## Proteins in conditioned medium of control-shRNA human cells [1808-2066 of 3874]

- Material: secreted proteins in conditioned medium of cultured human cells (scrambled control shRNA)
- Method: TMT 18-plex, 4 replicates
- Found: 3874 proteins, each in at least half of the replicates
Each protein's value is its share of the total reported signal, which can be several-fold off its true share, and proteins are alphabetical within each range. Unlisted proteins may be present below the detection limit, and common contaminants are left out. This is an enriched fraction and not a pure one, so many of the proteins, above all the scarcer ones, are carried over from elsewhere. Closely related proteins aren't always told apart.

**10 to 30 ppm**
ABCF2 (ATP-binding cassette sub-family F member 2) [Q9UG63]; ABI1 (Abl interactor 1) [Q8IZP0]: usual location: cytoplasm and nucleus; ADAMTS15 (A disintegrin and metalloproteinase with thrombospondin motifs 15) [Q8TE58]: usual location: secreted and extracellular space; ADAR (Double-stranded RNA-specific adenosine deaminase) [P55265]: usual location: cytoplasm and nucleus; AK6 (Adenylate kinase isoenzyme 6) [Q9Y3D8]: usual location: cytoplasm and nucleus; ANGPTL4 (Angiopoietin-related protein 4) [Q9BY76]: usual location: secreted and extracellular space; ANP32E (Acidic leucine-rich nuclear phosphoprotein 32 family member E) [Q9BTT0]: usual location: cytoplasm and nucleus; ANTXR2 (Anthrax toxin receptor 2) [P58335]: usual location: cell membrane and endoplasmic reticulum; APBB1IP (Amyloid beta A4 precursor protein-binding family B member 1-interacting protein) [Q7Z5R6]: usual location: cell membrane and cell projection; ARFGAP1 (ADP-ribosylation factor GTPase-activating protein 1) [Q8N6T3]: usual location: cytoplasm and Golgi; ARFGAP2 (ADP-ribosylation factor GTPase-activating protein 2) [Q8N6H7]: usual location: cytoplasm and Golgi.
ARFIP2 (Arfaptin-2) [P53365]: usual location: Golgi; ARHGAP18 (Rho GTPase-activating protein 18) [Q8N392]: usual location: cytoplasm; ATP6V1G1 (V-type proton ATPase subunit G 1) [O75348]: usual location: apical cell membrane; B3GAT3 (Galactosylgalactosylxylosylprotein 3-beta-glucuronosyltransferase 3) [O94766]: usual location: Golgi; BAG5 (BAG family molecular chaperone regulator 5) [Q9UL15]; BCAS2 (Pre-mRNA-splicing factor SPF27) [O75934]: usual location: nucleus and nucleolus; BICD2 (Protein bicaudal D homolog 2) [Q8TD16]: usual location: Golgi and cytoplasm; C11orf68 (UPF0696 protein C11orf68) [Q9H3H3]; CARMIL1 (F-actin-uncapping protein LRRC16A) [Q5VZK9]: usual location: cytoplasm and cytoskeleton; CASP7 (Caspase-7) [P55210]: usual location: cytoplasm and cytosol; CAV1 (Caveolin-1) [Q03135]: usual location: Golgi and cell membrane.
CCDC80 (Coiled-coil domain-containing protein 80) [Q76M96]: usual location: secreted and extracellular space; CCNH (Cyclin-H) [P51946]: usual location: nucleus; CCS (Copper chaperone for superoxide dismutase) [O14618]: usual location: cytoplasm; CD58 (Lymphocyte function-associated antigen 3) [P19256]: usual location: cell membrane; CERT1 (Ceramide transfer protein) [Q9Y5P4]: usual location: cytoplasm and Golgi; CHAC2 (Glutathione-specific gamma-glutamylcyclotransferase 2) [Q8WUX2]: usual location: cytoplasm and cytosol; CHST15 (Carbohydrate sulfotransferase 15) [Q7LFX5]: usual location: Golgi; CKAP4 (Cytoskeleton-associated protein 4) [Q07065]: usual location: endoplasmic reticulum and cell membrane; CLIC3 (Chloride intracellular channel protein 3) [O95833]: usual location: nucleus and membrane; CLINT1 (Clathrin interactor 1) [Q14677]: usual location: cytoplasm and perinuclear region; CLU (Clusterin) [P10909]: usual location: secreted and cytoplasm.
CNOT1 (CCR4-NOT transcription complex subunit 1) [A5YKK6]: usual location: cytoplasm and p-body; COL18A1 (Collagen alpha-1(XVIII) chain) [P39060]: usual location: secreted and extracellular space; CPNE3 (Copine-3) [O75131]: usual location: nucleus and cytoplasm; CPNE8 (Copine-8) [Q86YQ8]; CPSF7 (Cleavage and polyadenylation specificity factor subunit 7) [Q8N684]: usual location: nucleus and cytoplasm; CRIP2 (Cysteine-rich protein 2) [P52943]; CRYZL1 (Quinone oxidoreductase-like protein 1) [O95825]: usual location: early endosome; CSNK2B (Casein kinase II subunit beta) [P67870]: usual location: nucleus; CSRP2 (Cysteine and glycine-rich protein 2) [Q16527]: usual location: nucleus; CSTF2T (Cleavage stimulation factor subunit 2 tau variant) [Q9H0L4]: usual location: nucleus; CTSH (Pro-cathepsin H) [P09668]: usual location: lysosome.
CUL4A (Cullin-4A) [Q13619]; CUTC (Copper homeostasis protein cutC homolog) [Q9NTM9]: usual location: cytoplasm and nucleus; CYFIP1 (Cytoplasmic FMR1-interacting protein 1) [Q7L576]: usual location: cytoplasm and perinuclear region; DAZAP1 (DAZ-associated protein 1) [Q96EP5]: usual location: cytoplasm and nucleus; DCTD (Deoxycytidylate deaminase) [P32321]; DCTN5 (Dynactin subunit 5) [Q9BTE1]: usual location: cytoplasm and cytoskeleton; DDR1 (Epithelial discoidin domain-containing receptor 1) [Q08345]: usual location: cell membrane and secreted; DDX3X (ATP-dependent RNA helicase DDX3X) [O00571]: usual location: cell membrane and nucleus; DEK (Protein DEK) [P35659]: usual location: nucleus; DERA (Deoxyribose-phosphate aldolase) [Q9Y315]: usual location: cytoplasm and cytoplasmic granule; DHPS (Deoxyhypusine synthase) [P49366].
DHX16 (Pre-mRNA-splicing factor ATP-dependent RNA helicase DHX16) [O60231]: usual location: nucleus and nucleoplasm; DHX29 (ATP-dependent RNA helicase DHX29) [Q7Z478]: usual location: cytoplasm; DIABLO (Diablo IAP-binding mitochondrial protein) [Q9NR28]: usual location: mitochondrion and cytoplasm; DNAAF10 (Dynein axonemal assembly factor 10) [Q96MX6]: usual location: dynein axonemal particle; DOCK9 (Dedicator of cytokinesis protein 9) [Q9BZ29]: usual location: endomembrane system; EFHD1 (EF-hand domain-containing protein D1) [Q9BUP0]: usual location: mitochondrion; EFNA5 (Ephrin-A5) [P52803]: usual location: cell membrane and membrane; EIF4G2 (Eukaryotic translation initiation factor 4 gamma 2) [P78344]; ENY2 (Transcription and mRNA export factor ENY2) [Q9NPA8]: usual location: nucleus and nucleoplasm; EPS15L1 (Epidermal growth factor receptor substrate 15-like 1) [Q9UBC2]: usual location: cell membrane and nucleus; ERC1 (ELKS/Rab6-interacting/CAST family member 1) [Q8IUD2]: usual location: cytoplasm and cytoskeleton.
ESAM (Endothelial cell-selective adhesion molecule) [Q96AP7]: usual location: cell junction and adherens junction; EXOSC1 (Exosome complex component CSL4) [Q9Y3B2]: usual location: nucleus and nucleolus; EXOSC5 (Exosome complex component RRP46) [Q9NQT4]: usual location: nucleus and nucleolus; F11R (Junctional adhesion molecule A) [Q9Y624]: usual location: cell junction and tight junction; F3 (Tissue factor) [P13726]: usual location: membrane and secreted; FAM20B (Glycosaminoglycan xylosylkinase) [O75063]: usual location: Golgi; FCHO2 (F-BAR domain only protein 2) [Q0JRZ9]: usual location: membrane and clathrin-coated pit; FHIT (Bis(5'-adenosyl)-triphosphatase) [P49789]: usual location: cytoplasm and mitochondrion; FKBP9 (Peptidyl-prolyl cis-trans isomerase FKBP9) [O95302]: usual location: endoplasmic reticulum; FOXK1 (Forkhead box protein K1) [P85037]: usual location: nucleus and cytoplasm; FTO (Alpha-ketoglutarate-dependent dioxygenase FTO) [Q9C0B1]: usual location: nucleus and cytoplasm.
GALNT6 (Polypeptide N-acetylgalactosaminyltransferase 6) [Q8NCL4]: usual location: Golgi; GCC2 (GRIP and coiled-coil domain-containing protein 2) [Q8IWJ2]: usual location: cytoplasm and Golgi; GLUL (Glutamine synthetase) [P15104]: usual location: cytoplasm and cytosol; GNB4 (Guanine nucleotide-binding protein subunit beta-4) [Q9HAV0]; GNPTG (N-acetylglucosamine-1-phosphotransferase subunit gamma) [Q9UJJ9]: usual location: secreted and Golgi; GPRIN1 (G protein-regulated inducer of neurite outgrowth 1) [Q7Z2K8]: usual location: cell membrane and cell projection; GPS1 (COP9 signalosome complex subunit 1) [Q13098]: usual location: cytoplasm and nucleus; GRWD1 (Glutamate-rich WD repeat-containing protein 1) [Q9BQ67]: usual location: nucleus and nucleolus; GSDME (Gasdermin-E) [O60443]: usual location: cell membrane and cytoplasm; GSTZ1 (Maleylacetoacetate isomerase) [O43708]: usual location: cytoplasm; HAPLN3 (Hyaluronan and proteoglycan link protein 3) [Q96S86]: usual location: secreted and extracellular space.
HBS1L (HBS1-like protein) [Q9Y450]: usual location: cytoplasm; HDAC2 (Histone deacetylase 2) [Q92769]: usual location: nucleus and cytoplasm; HDGFL3 (Hepatoma-derived growth factor-related protein 3) [Q9Y3E1]: usual location: nucleus; HECTD1 (E3 ubiquitin-protein ligase HECTD1) [Q9ULT8]; HMGN3 (High mobility group nucleosome-binding domain-containing protein 3) [Q15651]: usual location: nucleus; HNRNPUL1 (Heterogeneous nuclear ribonucleoprotein U-like protein 1) [Q9BUJ2]: usual location: nucleus; HUWE1 (E3 ubiquitin-protein ligase HUWE1) [Q7Z6Z7]: usual location: cytoplasm and nucleus; HYI (Putative hydroxypyruvate isomerase) [Q5T013]; HYPK (Huntingtin-interacting protein K) [Q9NX55]: usual location: nucleus and cytoplasm; ICAM5 (Intercellular adhesion molecule 5) [Q9UMF0]: usual location: membrane; IFI30 (Gamma-interferon-inducible lysosomal thiol reductase) [P13284]: usual location: secreted and lysosome.
IFT27 (Intraflagellar transport protein 27 homolog) [Q9BW83]: usual location: cell projection and cilium; IGF2 (Insulin-like growth factor 2) [P01344]: usual location: secreted; IK (Protein Red) [Q13123]: usual location: nucleus and nucleoplasm; IKBKG (NF-kappa-B essential modulator) [Q9Y6K9]: usual location: cytoplasm and nucleus; ISYNA1 (Inositol-3-phosphate synthase 1) [Q9NPH2]: usual location: cytoplasm; KPNA6 (Importin subunit alpha-7) [O60684]; LANCL2 (LanC-like protein 2) [Q9NS86]: usual location: nucleus and cytoplasm; LFNG (Beta-1,3-N-acetylglucosaminyltransferase lunatic fringe) [Q8NES3]: usual location: Golgi; LIMS1 (LIM and senescent cell antigen-like-containing domain protein 1) [P48059]: usual location: cell junction and focal adhesion; LRP5 (Low-density lipoprotein receptor-related protein 5) [O75197]: usual location: membrane and endoplasmic reticulum; LRPAP1 (Alpha-2-macroglobulin receptor-associated protein) [P30533]: usual location: rough endoplasmic reticulum lumen and endoplasmic reticulum.
LRPPRC (Leucine-rich PPR motif-containing protein, mitochondrial) [P42704]: usual location: mitochondrion and nucleus; LRRIQ1 (Leucine-rich repeat- and IQ domain-containing protein 1) [Q96JM4]; LSM1 (U6 snRNA-associated Sm-like protein LSm1) [O15116]: usual location: cytoplasm and p-body; LSM4 (U6 snRNA-associated Sm-like protein LSm4) [Q9Y4Z0]: usual location: nucleus; LUZP1 (Leucine zipper protein 1) [Q86V48]: usual location: cytoplasm and cytoskeleton; MAPK8IP3 (C-Jun-amino-terminal kinase-interacting protein 3) [Q9UPT6]: usual location: cytoplasm and Golgi; MAPK9 (Mitogen-activated protein kinase 9) [P45984]: usual location: cytoplasm and nucleus; MATN3 (Matrilin-3) [O15232]: usual location: secreted; MCM3 (DNA replication licensing factor MCM3) [P25205]: usual location: nucleus and chromosome; MCM5 (DNA replication licensing factor MCM5) [P33992]: usual location: nucleus and chromosome; MIEN1 (Migration and invasion enhancer 1) [Q9BRT3]: usual location: cytoplasm and cytosol.
MOB4 (MOB-like protein phocein) [Q9Y3A3]: usual location: cytoplasm and perinuclear region; MPI (Mannose-6-phosphate isomerase) [P34949]: usual location: cytoplasm; MRC2 (C-type mannose receptor 2) [Q9UBG0]: usual location: membrane; MRTO4 (mRNA turnover protein 4 homolog) [Q9UKD2]: usual location: nucleus and nucleolus; MSH2 (DNA mismatch repair protein Msh2) [P43246]: usual location: nucleus and chromosome; MSRA (Mitochondrial peptide methionine sulfoxide reductase) [Q9UJ68]: usual location: mitochondrion and cytoplasm; MT1H (Metallothionein-1H) [P80294]; MT1X (Metallothionein-1X) [P80297]; MT2A (Metallothionein-2) [P02795]; MTA2 (Metastasis-associated protein MTA2) [O94776]: usual location: nucleus; MTPN (Myotrophin) [P58546]: usual location: cytoplasm and nucleus.
MVD (Diphosphomevalonate decarboxylase) [P53602]: usual location: cytoplasm; MYCBP (c-Myc-binding protein) [Q99417]: usual location: cytoplasm and nucleus; NAA20 (N-alpha-acetyltransferase 20) [P61599]: usual location: cytoplasm and nucleus; NACA (Nascent polypeptide-associated complex subunit alpha, muscle-specific form) [E9PAV3]: usual location: cytoplasm and nucleus; NAGLU (Alpha-N-acetylglucosaminidase) [P54802]: usual location: lysosome; NCAM1 (Neural cell adhesion molecule 1) [P13591]: usual location: cell membrane and secreted; NCBP1 (Nuclear cap-binding protein subunit 1) [Q09161]: usual location: nucleus and cytoplasm; NCSTN (Nicastrin) [Q92542]: usual location: membrane and cytoplasmic vesicle membrane; NDRG3 (Protein NDRG3) [Q9UGV2]; NECAP1 (Adaptin ear-binding coat-associated protein 1) [Q8NC96]: usual location: cytoplasmic vesicle and clathrin-coated vesicle membrane; NECAP2 (Adaptin ear-binding coat-associated protein 2) [Q9NVZ3]: usual location: cytoplasmic vesicle and clathrin-coated vesicle membrane.
NEDD4L (E3 ubiquitin-protein ligase NEDD4-like) [Q96PU5]: usual location: cytoplasm and Golgi; NELFB (Negative elongation factor B) [Q8WX92]: usual location: nucleus; NOL11 (Nucleolar protein 11) [Q9H8H0]: usual location: nucleus and nucleolus; NOP58 (Nucleolar protein 58) [Q9Y2X3]: usual location: nucleus and nucleolus; NR2C2AP (Nuclear receptor 2C2-associated protein) [Q86WQ0]: usual location: nucleus; NRG1 (Pro-neuregulin-1, membrane-bound isoform) [Q02297]: usual location: cell membrane and secreted; NUDT4B (Diphosphoinositol polyphosphate phosphohydrolase NUDT4B) [A0A024RBG1]: usual location: cytoplasm; NUP93 (Nuclear pore complex protein Nup93) [Q8N1F7]: usual location: nucleus and nuclear pore complex; NXN (Nucleoredoxin) [Q6DKJ4]: usual location: cytoplasm and cytosol; NXT1 (NTF2-related export protein 1) [Q9UKK6]: usual location: nucleus and cytoplasm; OGA (Protein O-GlcNAcase) [O60502]: usual location: nucleus and cytoplasm.
OGFOD1 (Prolyl 3-hydroxylase OGFOD1) [Q8N543]: usual location: cytoplasm and nucleus; OGFR (Opioid growth factor receptor) [Q9NZT2]: usual location: cytoplasm and nucleus; OTUD6B (Deubiquitinase OTUD6B) [Q8N6M0]; P3H1 (Prolyl 3-hydroxylase 1) [Q32P28]: usual location: endoplasmic reticulum and secreted; P4HA1 (Prolyl 4-hydroxylase subunit alpha-1) [P13674]: usual location: endoplasmic reticulum; PAPPA (Pappalysin-1) [Q13219]: usual location: secreted; PCID2 (PCI domain-containing protein 2) [Q5JVF3]: usual location: cytoplasm and nucleus; PCSK9 (Proprotein convertase subtilisin/kexin type 9) [Q8NBP7]: usual location: cytoplasm and secreted; PDGFRB (Platelet-derived growth factor receptor beta) [P09619]: usual location: cell membrane and cytoplasmic vesicle; PDXP (Chronophin) [Q96GD0]: usual location: cytoplasm and cytosol; PHAX (Phosphorylated adapter RNA export protein) [Q9H814]: usual location: nucleus and nucleoplasm.
PHF6 (PHD finger protein 6) [Q8IWS0]: usual location: nucleus and nucleolus; PHGDH (D-3-phosphoglycerate dehydrogenase) [O43175]; PHLDA1 (Pleckstrin homology-like domain family A member 1) [Q8WV24]: usual location: cytoplasm and cytoplasmic vesicle; PIP4K2A (Phosphatidylinositol 5-phosphate 4-kinase type-2 alpha) [P48426]: usual location: cell membrane and nucleus; PITRM1 (Presequence protease, mitochondrial) [Q5JRX3]: usual location: mitochondrion; PKN1 (Serine/threonine-protein kinase N1) [Q16512]: usual location: cytoplasm and nucleus; POSTN (Periostin) [Q15063]: usual location: Golgi and secreted; PPAN (Suppressor of SWI4 1 homolog) [Q9NQ55]: usual location: nucleus and nucleolus; PPP3CC (Serine/threonine-protein phosphatase 2B catalytic subunit gamma isoform) [P48454]: usual location: mitochondrion; PPP4R3A (Serine/threonine-protein phosphatase 4 regulatory subunit 3A) [Q6IN85]: usual location: cytoplasm and cytoskeleton; PRKAR1A (cAMP-dependent protein kinase type I-alpha regulatory subunit) [P10644]: usual location: cell membrane.
PRPF3 (U4/U6 small nuclear ribonucleoprotein Prp3) [O43395]: usual location: nucleus; PRPSAP1 (Phosphoribosyl pyrophosphate synthase-associated protein 1) [Q14558]; PSIP1 (PC4 and SFRS1-interacting protein) [O75475]: usual location: nucleus; PTN (Pleiotrophin) [P21246]: usual location: secreted; PWP1 (Periodic tryptophan protein 1 homolog) [Q13610]: usual location: nucleus and nucleolus; QDPR (Dihydropteridine reductase) [P09417]; QTRT1 (Queuine tRNA-ribosyltransferase catalytic subunit 1) [Q9BXR0]: usual location: cytoplasm and mitochondrion; RAB21 (Ras-related protein Rab-21) [Q9UL25]: usual location: endoplasmic reticulum and Golgi; RAB6D (Ras-related protein Rab-6D) [Q53S08]; RABGGTB (Geranylgeranyl transferase type-2 subunit beta) [P53611]; RABIF (Guanine nucleotide exchange factor MSS4) [P47224].
RANBP6 (Ran-binding protein 6) [O60518]: usual location: cytoplasm and nucleus; RB1 (Retinoblastoma-associated protein) [P06400]: usual location: nucleus and cytoplasm; RBM39 (RNA-binding protein 39) [Q14498]: usual location: nucleus; RHOG (Rho-related GTP-binding protein RhoG) [P84095]: usual location: cell membrane; RNF20 (E3 ubiquitin-protein ligase BRE1A) [Q5VTR2]: usual location: nucleus; RNF40 (E3 ubiquitin-protein ligase BRE1B) [O75150]: usual location: nucleus; RPL38 (Large ribosomal subunit protein eL38) [P63173]: usual location: cytoplasm; RRM1 (Ribonucleoside-diphosphate reductase large subunit) [P23921]: usual location: cytoplasm; RRM2 (Ribonucleoside-diphosphate reductase subunit M2) [P31350]: usual location: cytoplasm and nucleus; RTN4 (Reticulon-4) [Q9NQC3]: usual location: endoplasmic reticulum and cell membrane; SAMHD1 (Deoxynucleoside triphosphate triphosphohydrolase SAMHD1) [Q9Y3Z3]: usual location: nucleus and chromosome.
SAR1B (Small COPII coat GTPase SAR1B) [Q9Y6B6]: usual location: endoplasmic reticulum and Golgi; SARNP (SAP domain-containing ribonucleoprotein) [P82979]: usual location: nucleus; SART3 (Spliceosome associated factor 3, U4/U6 recycling protein) [Q15020]: usual location: nucleus and nucleoplasm; SCLY (Selenocysteine lyase) [Q96I15]: usual location: cytoplasm and cytosol; SDHA (Succinate dehydrogenase [ubiquinone] flavoprotein subunit, mitochondrial) [P31040]: usual location: mitochondrion; SELENBP1 (Methanethiol oxidase) [Q13228]: usual location: nucleus and cytoplasm; SEMA6B (Semaphorin-6B) [Q9H3T3]: usual location: cell membrane; SEPHS1 (Selenide, water dikinase 1) [P49903]: usual location: cell membrane and nucleus; SEZ6L2 (Seizure 6-like protein 2) [Q6UXD5]: usual location: cell membrane and endoplasmic reticulum; SF1 (Splicing factor 1) [Q15637]: usual location: nucleus; SHMT1 (Serine hydroxymethyltransferase, cytosolic) [P34896]: usual location: cytoplasm.
SIAE (Sialate O-acetylesterase) [Q9HAT2]: usual location: lysosome and cytoplasm; SIL1 (Nucleotide exchange factor SIL1) [Q9H173]: usual location: endoplasmic reticulum; SLBP (Histone RNA hairpin-binding protein) [Q14493]: usual location: cytoplasm and nucleus; SLC2A1 (Solute carrier family 2, facilitated glucose transporter member 1) [P11166]: usual location: cell membrane and melanosome; SMAD4 (Mothers against decapentaplegic homolog 4) [Q13485]: usual location: cytoplasm and nucleus; SMAP (Small acidic protein) [O00193]; SNRPD1 (Small nuclear ribonucleoprotein Sm D1) [P62314]: usual location: cytoplasm and cytosol; SNX1 (Sorting nexin-1) [Q13596]: usual location: endosome membrane and Golgi; SNX12 (Sorting nexin-12) [Q9UMY4]: usual location: membrane; SORBS3 (Vinexin) [O60504]: usual location: cell junction and cytoplasm; SORT1 (Sortilin) [Q99523]: usual location: Golgi and endosome membrane.
SOS1 (Son of sevenless homolog 1) [Q07889]; SPINT1 (Kunitz-type protease inhibitor 1) [O43278]: usual location: secreted and cytoplasm; SRSF9 (Serine/arginine-rich splicing factor 9) [Q13242]: usual location: nucleus; STAG2 (Cohesin subunit SA-2) [Q8N3U4]: usual location: nucleus and chromosome; STAM2 (Signal transducing adapter molecule 2) [O75886]: usual location: cytoplasm and early endosome membrane; STK24 (Serine/threonine-protein kinase 24) [Q9Y6E0]: usual location: cytoplasm and nucleus; STK26 (Serine/threonine-protein kinase 26) [Q9P289]: usual location: cytoplasm and Golgi; STK39 (STE20/SPS1-related proline-alanine-rich protein kinase) [Q9UEW8]: usual location: cytoplasm and nucleus; STXBP1 (Syntaxin-binding protein 1) [P61764]: usual location: cytoplasm and cytosol; TAOK1 (Serine/threonine-protein kinase TAO1) [Q7L7X3]: usual location: cytoplasm; TAOK3 (Serine/threonine-protein kinase TAO3) [Q9H2K8]: usual location: cytoplasm and cell membrane.
TCEAL4 (Transcription elongation factor A protein-like 4) [Q96EI5]: usual location: nucleus; TCOF1 (Treacle protein) [Q13428]: usual location: nucleus and nucleolus; THBS4 (Thrombospondin-4) [P35443]: usual location: endoplasmic reticulum and sarcoplasmic reticulum; TIMM10 (Mitochondrial import inner membrane translocase subunit Tim10) [P62072]: usual location: mitochondrion; TINAGL1 (Tubulointerstitial nephritis antigen-like) [Q9GZM7]: usual location: secreted; TKFC (Triokinase/FMN cyclase) [Q3LXA3]; TNFRSF1A (Tumor necrosis factor receptor superfamily member 1A) [P19438]: usual location: cell membrane and Golgi; TOP2B (DNA topoisomerase 2-beta) [Q02880]: usual location: nucleus and nucleolus; TP53BP1 (TP53-binding protein 1) [Q12888]: usual location: nucleus and chromosome; TRMT1 (tRNA (guanine(26)-N(2))-dimethyltransferase) [Q9NXH9]: usual location: mitochondrion and nucleus; TTC38 (Tetratricopeptide repeat protein 38) [Q5R3I4].
UAP1L1 (UDP-N-acetylhexosamine pyrophosphorylase-like protein 1) [Q3KQV9]; UBE3A (Ubiquitin-protein ligase E3A) [Q05086]: usual location: cytoplasm and nucleus; UGGT2 (UDP-glucose:glycoprotein glucosyltransferase 2) [Q9NYU1]: usual location: endoplasmic reticulum; UQCRH (Cytochrome b-c1 complex subunit 6, mitochondrial) [P07919]: usual location: mitochondrion; USP39 (Ubiquitin carboxyl-terminal hydrolase 39) [Q53GS9]: usual location: nucleus; VPS13A (Intermembrane lipid transfer protein VPS13A) [Q96RL7]: usual location: mitochondrion and endoplasmic reticulum; VTI1A (Vesicle transport through interaction with t-SNAREs homolog 1A) [Q96AJ9]: usual location: cytoplasmic vesicle and Golgi; VWA1 (von Willebrand factor A domain-containing protein 1) [Q6PCB0]: usual location: secreted and extracellular space; WASF2 (Actin-binding protein WASF2) [Q9Y6W5]: usual location: cytoplasm and cytoskeleton; WDR89 (WD repeat-containing protein 89) [Q96FK6]; WNK3 (Serine/threonine-protein kinase WNK3) [Q9BYP7]: usual location: cytoplasm.
YBX1 (Y-box-binding protein 1) [P67809]: usual location: cytoplasm and nucleus; YBX3 (Y-box-binding protein 3) [P16989]: usual location: cytoplasm and nucleus; YKT6 (Synaptobrevin homolog YKT6) [O15498]: usual location: cytoplasm and cytosol; YLPM1 (YLP motif-containing protein 1) [P49750]: usual location: nucleus; YOD1 (Ubiquitin thioesterase OTU1) [Q5VVQ6]: usual location: cytoplasm; YTHDF2 (YTH domain-containing family protein 2) [Q9Y5A9]: usual location: cytoplasm and cytosol.